## Plasma stress-related metabolites in mdx mice after scruff stress

Mdx mice lack dystrophin and respond to mild handling stress with inactivity, low blood pressure and prolonged corticosterone elevation. Male mdx mice were held by the scruff for 30 seconds between two 30-minute activity-cage sessions. Their plasma was compared with that of mdx mice euthanized without handling, using a targeted metabolite panel.

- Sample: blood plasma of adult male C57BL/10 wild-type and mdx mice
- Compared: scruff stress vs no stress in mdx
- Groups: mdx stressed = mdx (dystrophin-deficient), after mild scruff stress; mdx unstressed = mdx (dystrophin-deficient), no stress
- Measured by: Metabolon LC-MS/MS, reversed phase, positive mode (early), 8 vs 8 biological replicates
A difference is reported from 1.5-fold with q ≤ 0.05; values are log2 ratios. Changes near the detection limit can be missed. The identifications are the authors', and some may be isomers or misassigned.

Of 26 compounds tested, 4 were higher and 1 lower in “mdx stressed” than in “mdx unstressed”.

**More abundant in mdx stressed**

| metabolite | log2 ratio | q |
| --- | --- | --- |
| Carnosine | +1.6 | 0.0009 |
| Xanthurenic acid | +1.3 | 0.003 |
| Taurine | +1.0 | 1e-05 |
| N6-Carboxymethyllysine | +0.9 | 0.001 |

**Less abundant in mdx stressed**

| molecule | log2 ratio | q |
| --- | --- | --- |
| Cysteinylglycine disulfide (tentative) | -1.0 | 0.0009 |

Carnosine and taurine, both plentiful in skeletal muscle, rise after stress in dystrophic mice, which is consistent with further release from damaged muscle. Xanthurenic acid, a tryptophan–kynurenine pathway product, also increases, while cysteinylglycine disulfide falls.